Protein transport protein Sec16A (Sec16a) in Mus musculus (entries 1 to 173 of 347)

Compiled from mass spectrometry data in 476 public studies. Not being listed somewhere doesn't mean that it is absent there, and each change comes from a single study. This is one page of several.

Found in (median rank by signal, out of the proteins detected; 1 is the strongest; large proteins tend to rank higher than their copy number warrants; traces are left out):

sublingual gland	rank 150 of 3900 (1 study)
type II pneumocytes	rank 250 of 1600 (1 study)
ML-1 cells	rank 570 of 7000 (1 study)
lacrimal gland	rank 300 of 1500 (1 study)
lung fibroblasts	rank 770 of 7100 (1 study)
colon epithelium (Mus musculus with Citrobacter rodentium)	rank 740 of 6300 (1 study)
submandibular gland	rank 580 of 3900 (1 study)
embryo head	rank 950 of 7400 (1 study)
hepatocytes	rank 960 of 5300 (4 studies, 680 to 1600)
pancreas	rank 1100 of 7000 (3 studies, 73 to 1600)
B16 cells	rank 1000 of 5600 (1 study)
Th2 cells	rank 1100 of 7200 (2 studies, 1100 to 1200)
podocytes	rank 1200 of 7400 (1 study)
skin fibroblasts	rank 1100 of 5400 (1 study)
pancreatic islets	rank 1200 of 5700 (6 studies, 540 to 1600)
cortical cultures	rank 510 of 1100 (1 study)
E0771 cells	rank 1200 of 6000 (1 study)
activated B cells	rank 1400 of 7800 (2 studies, 970 to 1900)
testis	rank 1300 of 5900 (7 studies, 280 to 3200)
B cells	rank 1400 of 6800 (2 studies, 720 to 2000)
small intestine	rank 1300 of 6000 (2 studies, 260 to 2300)
Paneth cells (Mus musculus with Salmonella enterica)	rank 1100 of 4600 (1 study)
mast cells	rank 1400 of 6600 (1 study)
LLC cells	rank 1300 of 5500 (1 study)
MH22a cells	rank 1400 of 6300 (1 study)
B16-F10 cells	rank 1500 of 7400 (1 study)
Paneth cells	rank 1200 of 4600 (1 study)
liver sinusoidal endothelial cells	rank 1500 of 6500 (1 study)
late 2-cell embryo	rank 1300 of 5200 (2 studies)
late 1-cell embryo	rank 1300 of 5200 (2 studies, 1300 to 1400)
pluripotent stem cells	rank 1600 of 7000 (1 study)
posterior presomitic mesoderm	rank 1600 of 7400 (1 study)
Th17 cells	rank 1300 of 4600 (2 studies, 920 to 1700)
diaphragm	rank 1500 of 6100 (1 study)
pancreatic epithelial cells	rank 1400 of 5400 (1 study)
somites	rank 1700 of 7500 (1 study)
lymph node T cells	rank 1700 of 7000 (1 study)
anterior presomitic mesoderm	rank 1700 of 7500 (1 study)
spermatocytes	rank 1700 of 7000 (1 study)
induced regulatory T cells	rank 1300 of 3800 (1 study)
intestinal crypts	rank 1300 of 3800 (2 studies, 620 to 2000)
glomeruli	rank 2100 of 9700 (1 study)
proximal colon	rank 1700 of 5900 (1 study)
bone marrow inflammatory monocytes	rank 1800 of 6700 (1 study)
colon epithelial cells	rank 1500 of 4700 (4 studies, 550 to 1800)
MIN6 cells	rank 1600 of 5600 (2 studies, 1000 to 2300)
astrocytes	rank 1800 of 6800 (2 studies, 1100 to 2500)
fibroblasts	rank 1800 of 6400 (2 studies, 1300 to 2300)
round spermatids	rank 1800 of 6100 (2 studies, 1400 to 2200)
liver	rank 1600 of 5100 (68 studies, middle half 1300 to 2100)
MII oocytes	rank 1700 of 5200 (2 studies, 1600 to 1800)
adipose tissue	rank 1900 of 6500 (1 study)
distal colon	rank 1800 of 6000 (1 study)
blood progenitor cells	rank 2100 of 8300 (1 study)
gastric epithelial cells	rank 1500 of 4400 (1 study)
embryonic fibroblasts	rank 1900 of 6400 (17 studies, middle half 1300 to 2300)
AML cells	rank 1800 of 5600 (1 study)
full-grown oocytes	rank 1300 of 3200 (2 studies, 1100 to 1600)
spinal cord stem cell cultures	rank 1700 of 4900 (1 study)
immortalized bone marrow-derived macrophages	rank 1600 of 4400 (5 studies, 1300 to 2800)
Hepa 1-6 cells	rank 2100 of 7800 (1 study)
inhibitory forebrain neurons	rank 1500 of 3800 (1 study)
large intestine	rank 2100 of 7300 (1 study)
activated splenocytes	rank 1700 of 5000 (1 study)
spleen B cells	rank 1900 of 5900 (2 studies, 1600 to 2200)
primary hepatocytes	rank 1700 of 4900 (2 studies, 1000 to 2500)
Neuro-2a cells	rank 2100 of 6900 (3 studies, 1600 to 2800)
liver endothelial cells	rank 1600 of 4100 (1 study)
neocortex	rank 1800 of 5100 (1 study)
embryo	rank 1900 of 5400 (2 studies, 1500 to 2200)
lung	rank 2000 of 6300 (13 studies, middle half 1800 to 3000)
mini-oocytes	rank 2000 of 6000 (1 study)
primary neurons	rank 2500 of 9200 (1 study)
immortalized macrophages	rank 1100 of 1900 (1 study)
heart left ventricle	rank 1800 of 5000 (3 studies, 1300 to 2300)
oocytes	rank 1600 of 3600 (4 studies, 1200 to 2300)
spinal cord macrophages	rank 2400 of 8400 (1 study)
blastocyst	rank 1700 of 4400 (3 studies, 1700 to 2400)
microglia	rank 2100 of 6700 (6 studies, 1800 to 3400)
subcutaneous white adipose tissue	rank 2000 of 6100 (3 studies, 600 to 2900)
bone marrow-derived macrophages	rank 2100 of 6200 (7 studies, 880 to 4200)
hippocampal CA pyramidal cell layer	rank 1600 of 3800 (1 study)
colon	rank 1800 of 4400 (8 studies, middle half 1700 to 2300)
lens	rank 1500 of 3100 (2 studies, 1400 to 1600)
1-cell embryo	rank 1300 of 2500 (1 study)
MutuDC cells	rank 2100 of 6400 (1 study)
intestine	rank 2300 of 7600 (3 studies, 1100 to 2700)
spermatogonia	rank 2100 of 5900 (2 studies, 2000 to 2100)
TtT/GF cells	rank 1200 of 2000 (1 study)
stomach	rank 2300 of 7700 (3 studies, 1900 to 3300)
CD4+ T cells	rank 2300 of 7100 (6 studies, 1600 to 3800)
intestinal organoids	rank 1800 of 4600 (1 study)
iKras PDAC cells	rank 2000 of 5100 (1 study)
bEnd.3 cells	rank 2000 of 5300 (2 studies, 1600 to 2500)
BMA3.1A7 cells	rank 2100 of 5500 (1 study)
forebrain excitatory neurons	rank 1900 of 4700 (1 study)
forebrain	rank 2500 of 7600 (1 study)
spinal cord neural stem cells	rank 2100 of 5400 (1 study)
neural retina	rank 2300 of 6200 (2 studies, 2200 to 2300)
pericytes	rank 2000 of 5000 (1 study)
gastruloids	rank 2000 of 5000 (1 study)
thalamus	rank 2700 of 8800 (1 study)
muscle stem cells	rank 2400 of 6900 (1 study)
ileum	rank 2300 of 6100 (1 study)
kidney	rank 2200 of 5900 (15 studies, middle half 1700 to 2600)
head	rank 2200 of 5800 (1 study)
lung neutrophils	rank 1800 of 3800 (1 study)
cortical neurons	rank 2400 of 6500 (4 studies, 590 to 3900)
tenocytes	rank 2300 of 6200 (1 study)
NIH-3T3 cells	rank 2300 of 6200 (4 studies, 2200 to 3500)
epididymal white adipose tissue	rank 2500 of 6700 (2 studies, 1800 to 3100)
peritoneal mast cells	rank 2100 of 4700 (1 study)
thoracic aorta	rank 2700 of 7900 (1 study)
right atrium	rank 2300 of 5500 (2 studies, 1900 to 2700)
kidney glomerulus	rank 2900 of 8800 (1 study)
abscess interface (Mus musculus with Staphylococcus aureus)	rank 1500 of 2200 (1 study)
cultured hippocampal neurons	rank 2100 of 4400 (1 study)
blood myeloid cells	rank 2400 of 6000 (1 study)
left atrium	rank 2300 of 5300 (2 studies, 1900 to 2700)
gonadal white adipocytes	rank 2700 of 7600 (1 study)
rectus femoris muscle	rank 1600 of 2700 (1 study)
gonadal adipose tissue	rank 2500 of 6400 (1 study)
visceral adipose tissue	rank 2500 of 6300 (2 studies, 2100 to 2900)
reticulocytes	rank 1600 of 2500 (1 study)
ovary	rank 2700 of 6900 (2 studies, 2300 to 3000)
lung tumor	rank 2400 of 5500 (1 study)
brown adipose tissue	rank 2500 of 6000 (4 studies, 810 to 3300)
calvarial osteoblasts	rank 2300 of 4800 (1 study)
dentate gyrus granule cell layer	rank 2000 of 3700 (1 study)
peritoneal exudate cells	rank 2200 of 4700 (1 study)
reprogrammed hepatocytes	rank 2000 of 3800 (1 study)
mIMCD-3 cells	rank 2300 of 5100 (2 studies, 2200 to 2400)
nucleus pulposus	rank 2100 of 4300 (1 study)
alveolar type 2 cells	rank 2000 of 3700 (1 study)
cardiac outflow tract	rank 2600 of 6200 (1 study)
cytotoxic T cells	rank 2700 of 6600 (5 studies, 2300 to 2800)
thymus	rank 3000 of 7800 (3 studies, 1800 to 3400)
Ba/F3 cells	rank 2400 of 5300 (2 studies, 2300 to 2600)
pancreatic cancer cells	rank 2800 of 7100 (1 study)
heart	rank 2200 of 4400 (18 studies, middle half 1700 to 2700)
subcutaneous adipose tissue	rank 2700 of 6200 (2 studies, 2500 to 2900)
T cells	rank 2800 of 6800 (2 studies, 2700 to 2800)
primary myoblasts	rank 2600 of 6000 (1 study)
glomerulus	rank 2900 of 7400 (2 studies, 2400 to 3500)
jejunum	rank 3000 of 7600 (2 studies, 2600 to 3400)
brain endothelial cells	rank 2600 of 5500 (3 studies, 2100 to 2700)
embryonic stem cells	rank 2500 of 5300 (18 studies, middle half 2100 to 2900)
RAW264.7 cells	rank 2500 of 5300 (3 studies, 2400 to 3500)
cortical thymic epithelial cells	rank 1900 of 2900 (1 study)
C2C12 cells	rank 2700 of 6100 (2 studies, 1900 to 3500)
hepatoma cells	rank 3200 of 8600 (1 study)
kidney tubules	rank 2700 of 6100 (2 studies, 2000 to 3400)
neural stem cells	rank 2800 of 6500 (2 studies)
retina	rank 2700 of 5900 (6 studies, 1100 to 3300)
prefrontal cortex	rank 2600 of 5600 (4 studies, 1600 to 2900)
γδT17 cells	rank 2800 of 6100 (1 study)
lung adenocarcinoma cells	rank 2600 of 5500 (1 study)
spleen	rank 2900 of 6600 (11 studies, middle half 2100 to 3700)
cortical astrocytes	rank 2900 of 6500 (1 study)
CD8+ T cells	rank 2900 of 6700 (11 studies, middle half 2100 to 3100)
C2C12 myotubes	rank 2200 of 3800 (3 studies, 1600 to 2400)
J774A.1 cells	rank 2800 of 5900 (1 study)
brain	rank 2800 of 6000 (26 studies, middle half 2200 to 3400)
bone marrow	rank 3200 of 7600 (2 studies, 3100 to 3200)
femur	rank 2900 of 6200 (1 study)
NSC-34 cells	rank 2900 of 6300 (1 study)
embryonic cerebral cortex	rank 2900 of 6200 (2 studies, 2700 to 3100)
hippocampus	rank 2900 of 5900 (18 studies, middle half 2200 to 3800)
left ventricle	rank 2600 of 4900 (3 studies, 2200 to 2800)
cerebral cortex	rank 3000 of 6600 (7 studies, 1900 to 3900)
CGR8 cells	rank 2900 of 6000 (1 study)
hippocampal neurons	rank 3200 of 7300 (2 studies, 3000 to 3500)
NCU10K cells	rank 2300 of 3600 (1 study)